# BC048507 (Dynein light chain) in Mus musculus

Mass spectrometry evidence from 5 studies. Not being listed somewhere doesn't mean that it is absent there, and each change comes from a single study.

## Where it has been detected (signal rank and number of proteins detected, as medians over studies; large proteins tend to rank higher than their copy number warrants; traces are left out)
- bone marrow inflammatory monocytes; #380 of 6700 (1 study)
- sperm; #1300 of 4600 (2 studies, 530 to 2000)
- cerebrospinal fluid; #1000 of 2200 (1 study)
- intestine; #2100 of 4500 (1 study)